**Danio rerio u2surp (U2 snRNP-associated SURP motif-containing protein)**

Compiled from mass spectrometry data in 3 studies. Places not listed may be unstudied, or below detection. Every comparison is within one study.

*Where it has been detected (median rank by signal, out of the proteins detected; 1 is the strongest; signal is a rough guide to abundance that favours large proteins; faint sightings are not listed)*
liver  #3400 of 5200 (1 study)
larval trunk  #4200 of 6800 (1 study)
PAC2 cells  #4100 of 6400 (1 study)